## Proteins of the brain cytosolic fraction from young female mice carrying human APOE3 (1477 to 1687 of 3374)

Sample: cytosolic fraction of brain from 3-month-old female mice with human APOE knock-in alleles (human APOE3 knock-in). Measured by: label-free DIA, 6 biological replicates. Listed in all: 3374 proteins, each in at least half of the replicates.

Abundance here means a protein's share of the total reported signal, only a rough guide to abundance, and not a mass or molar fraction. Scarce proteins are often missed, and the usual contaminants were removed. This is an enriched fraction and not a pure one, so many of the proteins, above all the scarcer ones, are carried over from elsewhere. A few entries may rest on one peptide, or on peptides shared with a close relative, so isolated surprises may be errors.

Gene name	Description	Share (ppm)	Found in
Pmm1	Phosphomannomutase 1	77	6/6
Braf	Serine/threonine-protein kinase B-raf	77	6/6
Ak2	Adenylate kinase 2, mitochondrial	76	6/6
Ubr4	E3 ubiquitin-protein ligase UBR4	76	6/6
Pde2a	cGMP-dependent 3',5'-cyclic phosphodiesterase	76	6/6
Impact	Protein IMPACT	76	6/6
Ark2n	Protein ARK2N	76	6/6
Ethe1	Persulfide dioxygenase ETHE1, mitochondrial	76	6/6
Aspscr1	Tether containing UBX domain for GLUT4	76	6/6
Syn3	Synapsin-3	76	6/6
Acaa1a	3-ketoacyl-CoA thiolase A, peroxisomal	76	6/6
Rhog	Rho-related GTP-binding protein RhoG	76	6/6
Atp6v1g2	V-type proton ATPase subunit G 2	76	6/6
Urod	Uroporphyrinogen decarboxylase	76	6/6
Hnrnpl	Heterogeneous nuclear ribonucleoprotein L	76	6/6
Agfg2	Arf-GAP domain and FG repeat-containing protein 2	75	6/6
Prrt2	Proline-rich transmembrane protein 2	75	6/6
Cul1	Cullin-1	75	6/6
Avl9	Late secretory pathway protein AVL9 homolog	75	6/6
Ppat	Amidophosphoribosyltransferase	75	6/6
Plbd2	Putative phospholipase B-like 2	75	6/6
Gnal	Guanine nucleotide-binding protein G(olf) subunit alpha	75	6/6
Plpp3	Phospholipid phosphatase 3	75	6/6
Efl1	Elongation factor-like GTPase 1	75	6/6
Eif3i	Eukaryotic translation initiation factor 3 subunit I	75	6/6
Oplah	5-oxoprolinase	75	6/6
Isca2	Iron-sulfur cluster assembly 2 homolog, mitochondrial	74	6/6
Lsm4	U6 snRNA-associated Sm-like protein LSm4	74	6/6
Eif6	Eukaryotic translation initiation factor 6	74	6/6
Lzic	Protein LZIC	74	6/6
Dip2b	Disco-interacting protein 2 homolog B	74	6/6
Snrpd1	Small nuclear ribonucleoprotein Sm D1	74	6/6
Add3	Gamma-adducin	74	6/6
Clu	Clusterin	74	6/6
Ttyh1	Protein tweety homolog 1	74	6/6
Tprg1l	Tumor protein p63-regulated gene 1-like protein	74	6/6
Srsf4	Serine/arginine-rich splicing factor 4	74	6/6
Tkfc	Triokinase/FMN cyclase	74	6/6
Impdh2	Inosine-5'-monophosphate dehydrogenase 2	74	6/6
Ptbp2	Polypyrimidine tract-binding protein 2	73	6/6
Arcn1	Coatomer subunit delta	73	6/6
Mgll	Monoglyceride lipase	73	6/6
Nt5c3b	7-methylguanosine phosphate-specific 5'-nucleotidase	73	6/6
Tagln	Transgelin	73	6/6
Trappc2	Trafficking protein particle complex subunit 2	73	6/6
Tceal5	Transcription elongation factor A protein-like 5	73	6/6
Ube2z	Ubiquitin-conjugating enzyme E2 Z	73	6/6
Ndufs1	NADH-ubiquinone oxidoreductase 75 kDa subunit, mitochondrial	72	6/6
Eif2s3x	Eukaryotic translation initiation factor 2 subunit 3, X-linked	72	6/6
Snrpb	Small nuclear ribonucleoprotein-associated protein B	72	6/6
Acp6	Lysophosphatidic acid phosphatase type 6	72	6/6
Ranbp3	Ran-binding protein 3	72	6/6
Gga1	ADP-ribosylation factor-binding protein GGA1	72	6/6
Gpr158	Metabotropic glycine receptor	72	6/6
Ryr2	Ryanodine receptor 2	72	6/6
Slc25a12	Electrogenic aspartate/glutamate antiporter SLC25A12, mitochondrial	72	6/6
Eif2a	Eukaryotic translation initiation factor 2A	72	6/6
Rab27b	Ras-related protein Rab-27B	72	3/6
Necab1	N-terminal EF-hand calcium-binding protein 1	72	6/6
Inf2	Inverted formin-2	72	6/6
Apex1	DNA repair nuclease/redox regulator APEX1	72	6/6
Kiaa1671	Uncharacterized protein KIAA1671	72	6/6
Myh9	Myosin-9	71	6/6
Sms	Spermine synthase	71	6/6
Cope	Coatomer subunit epsilon	71	6/6
Wnk2	Serine/threonine-protein kinase WNK2	71	6/6
Gdpgp1	GDP-D-glucose phosphorylase 1	71	6/6
Rnf214	RING finger protein 214	71	6/6
Gpt	Alanine aminotransferase 1	71	6/6
Tmx2	Thioredoxin-related transmembrane protein 2	71	6/6
Pgam2	Phosphoglycerate mutase 2	71	6/6
Stx7	Syntaxin-7	71	6/6
Armt1	Damage-control phosphatase ARMT1	71	6/6
Stk24	Serine/threonine-protein kinase 24	71	6/6
Denr	Density-regulated protein	71	6/6
Nf1	Neurofibromin	71	6/6
Txnrd2	Thioredoxin reductase 2, mitochondrial	71	6/6
Erp44	Endoplasmic reticulum resident protein 44	70	6/6
Eif4g3	Eukaryotic translation initiation factor 4 gamma 3	70	6/6
Akap12	A-kinase anchor protein 12	70	6/6
Stard10	START domain-containing protein 10	70	6/6
Cbx3	Chromobox protein homolog 3	70	6/6
Oscp1	Protein OSCP1	70	6/6
Hebp1	Heme-binding protein 1	70	6/6
Ptgr3	Prostaglandin reductase-3	70	6/6
Ptk2	Focal adhesion kinase 1	70	6/6
Fn3k	Fructosamine-3-kinase	70	6/6
Pip4k2c	Phosphatidylinositol 5-phosphate 4-kinase type-2 gamma	70	6/6
Vbp1	Prefoldin subunit 3	70	6/6
Nceh1	Neutral cholesterol ester hydrolase 1	70	6/6
Tmem30a	Cell cycle control protein 50A	70	6/6
Ppp6r2	Serine/threonine-protein phosphatase 6 regulatory subunit 2	69	6/6
Txndc12	Thioredoxin domain-containing protein 12	69	6/6
Pgbd5	PiggyBac transposable element-derived protein 5	69	6/6
Eif4g2	Eukaryotic translation initiation factor 4 gamma 2	69	6/6
Gorasp2	Golgi reassembly-stacking protein 2	69	6/6
Elavl2	ELAV-like protein 2	69	6/6
Tnpo3	Transportin-3	69	6/6
Msn	Moesin	69	6/6
Camk1	Calcium/calmodulin-dependent protein kinase type 1	69	6/6
Ruvbl2	RuvB-like 2	69	6/6
Serpina3k	Serine protease inhibitor A3K	69	6/6
Nos1	Nitric oxide synthase 1	69	6/6
Bub3	Mitotic checkpoint protein BUB3	69	6/6
Znfx1	NFX1-type zinc finger-containing protein 1	69	6/6
Grm3	Metabotropic glutamate receptor 3	69	6/6
Plcl2	Inactive phospholipase C-like protein 2	69	6/6
Vps4b	Vacuolar protein sorting-associated protein 4B	68	6/6
Arl1	ADP-ribosylation factor-like protein 1	68	6/6
Brsk1	Serine/threonine-protein kinase BRSK1	68	6/6
Prpf19	Pre-mRNA-processing factor 19	68	6/6
Qars1	Glutamine--tRNA ligase	68	6/6
Fam241b	Protein FAM241B	68	6/6
Ecpas	Proteasome adapter and scaffold protein ECM29	68	6/6
Hapln4	Hyaluronan and proteoglycan link protein 4	68	6/6
Pgk2	Phosphoglycerate kinase 2	68	3/6
Rasal1	RasGAP-activating-like protein 1	68	6/6
Map7d1	MAP7 domain-containing protein 1	68	6/6
Rab4b	Ras-related protein Rab-4B	68	6/6
Hook3	Protein Hook homolog 3	68	6/6
Hsd17b4	Peroxisomal multifunctional enzyme type 2	68	6/6
Kif3b	Kinesin-like protein KIF3B	68	6/6
Wdr47	WD repeat-containing protein 47	68	6/6
Plcd1	1-phosphatidylinositol 4,5-bisphosphate phosphodiesterase delta-1	68	6/6
Ppp2r1b	Serine/threonine-protein phosphatase 2A 65 kDa regulatory subunit A beta isoform	68	6/6
Sgsm1	Small G protein signaling modulator 1	68	6/6
Rnf14	E3 ubiquitin-protein ligase RNF14	67	6/6
Aarsd1	Alanyl-tRNA editing protein Aarsd1	67	6/6
Dhdh	Trans-1,2-dihydrobenzene-1,2-diol dehydrogenase	67	6/6
Armc6	Armadillo repeat-containing protein 6	67	6/6
U2af2	Splicing factor U2AF 65 kDa subunit	67	6/6
Akt3	RAC-gamma serine/threonine-protein kinase	67	6/6
Prmt5	Protein arginine N-methyltransferase 5	67	6/6
Arhgef2	Rho guanine nucleotide exchange factor 2	67	6/6
Psmb8	Proteasome subunit beta type-8	67	3/6
Ilf3	Interleukin enhancer-binding factor 3	67	6/6
Man2c1	Alpha-mannosidase 2C1	67	6/6
Cox5a	Cytochrome c oxidase subunit 5A, mitochondrial	67	6/6
Upf1	Regulator of nonsense transcripts 1	67	6/6
Decr1	2,4-dienoyl-CoA reductase [(3E)-enoyl-CoA-producing], mitochondrial	67	6/6
Rraga	Ras-related GTP-binding protein A	67	6/6
Cttnbp2	Cortactin-binding protein 2	67	6/6
Osbp	Oxysterol-binding protein 1	66	6/6
Cyfip1	Cytoplasmic FMR1-interacting protein 1	66	6/6
Eif1b	Eukaryotic translation initiation factor 1b	66	6/6
Acadsb	Short/branched chain specific acyl-CoA dehydrogenase, mitochondrial	66	6/6
Hmgcl	Hydroxymethylglutaryl-CoA lyase, mitochondrial	66	6/6
Trmt112	Multifunctional methyltransferase subunit TRM112-like protein	66	6/6
Sik3	Serine/threonine-protein kinase SIK3	66	6/6
Atp5f1c	ATP synthase F(1) complex subunit gamma, mitochondrial	66	3/6
Uba6	Ubiquitin-like modifier-activating enzyme 6	66	6/6
Fxn	Frataxin, mitochondrial	66	6/6
Snrpa1	U2 small nuclear ribonucleoprotein A'	66	6/6
Pck2	Phosphoenolpyruvate carboxykinase [GTP], mitochondrial	66	6/6
Atg7	Ubiquitin-like modifier-activating enzyme ATG7	66	6/6
Usp8	Ubiquitin carboxyl-terminal hydrolase 8	66	6/6
Gdap1l1	Ganglioside-induced differentiation-associated protein 1-like 1	66	6/6
Rbm3	RNA-binding protein 3	66	6/6
Ctnnb1	Catenin beta-1	65	6/6
Rcan1	Calcipressin-1	65	6/6
Wipf2	WAS/WASL-interacting protein family member 2	65	6/6
Sacm1l	Phosphatidylinositol-3-phosphatase SAC1	65	6/6
Ndrg1	Protein NDRG1	65	6/6
Vta1	Vacuolar protein sorting-associated protein VTA1 homolog	65	6/6
Aida	Axin interactor, dorsalization-associated protein	65	6/6
Tnks1bp1	182 kDa tankyrase-1-binding protein	65	6/6
Slc8a2	Sodium/calcium exchanger 2	65	6/6
Mon2	Protein MON2 homolog	64	6/6
Acads	Short-chain specific acyl-CoA dehydrogenase, mitochondrial	64	6/6
Dlg4	Disks large homolog 4	64	6/6
Arpin	Arpin	64	6/6
Oga	Protein O-GlcNAcase	64	6/6
Trap1	Heat shock protein 75 kDa, mitochondrial	64	6/6
Kpna1	Importin subunit alpha-5	64	6/6
Acbd6	Acyl-CoA-binding domain-containing protein 6	64	6/6
Rwdd1	RWD domain-containing protein 1	64	6/6
Camk2d	Calcium/calmodulin-dependent protein kinase type II subunit delta	64	6/6
Tars3	Threonine--tRNA ligase 2, cytoplasmic	64	6/6
Rps26	Small ribosomal subunit protein eS26	64	6/6
Psme2	Proteasome activator complex subunit 2	64	6/6
Cnpy2	Protein canopy homolog 2	64	6/6
Stk39	STE20/SPS1-related proline-alanine-rich protein kinase	64	6/6
Flna	Filamin-A	64	6/6
Coasy	Bifunctional coenzyme A synthase	63	6/6
Farsa	Phenylalanine--tRNA ligase alpha subunit	63	6/6
Hexb	Beta-hexosaminidase subunit beta	63	6/6
Rps5	Small ribosomal subunit protein uS7	63	6/6
Map7d2	MAP7 domain-containing protein 2	63	6/6
Eif4e	Eukaryotic translation initiation factor 4E	63	6/6
Sh3gl3	Endophilin-A3	63	6/6
Egln1	Egl nine homolog 1	63	6/6
Pank4	4'-phosphopantetheine phosphatase	62	6/6
Srpk2	SRSF protein kinase 2	62	6/6
Rbm14	RNA-binding protein 14	62	6/6
Serbp1	SERPINE1 mRNA-binding protein 1	62	6/6
Padi2	Protein-arginine deiminase type-2	62	6/6
Nptxr	Neuronal pentraxin receptor	62	6/6
Galk2	N-acetylgalactosamine kinase	62	6/6
Ank1	Ankyrin-1	62	6/6
Galm	Galactose mutarotase	61	6/6
Arhgdib	Rho GDP-dissociation inhibitor 2	61	6/6
Nrip2	Nuclear receptor-interacting protein 2	61	6/6
Nol3	Nucleolar protein 3	61	6/6
Clip1	CAP-Gly domain-containing linker protein 1	61	6/6
Tsnax	Translin-associated protein X	61	6/6
Msrb2	Methionine-R-sulfoxide reductase B2, mitochondrial	61	6/6
Rpn1	Dolichyl-diphosphooligosaccharide--protein glycosyltransferase subunit 1	61	6/6
Kras	GTPase KRas	61	3/6
Fkbp1b	Peptidyl-prolyl cis-trans isomerase FKBP1B	61	6/6
Snx17	Sorting nexin-17	61	6/6
Cdc42ep4	Cdc42 effector protein 4	61	6/6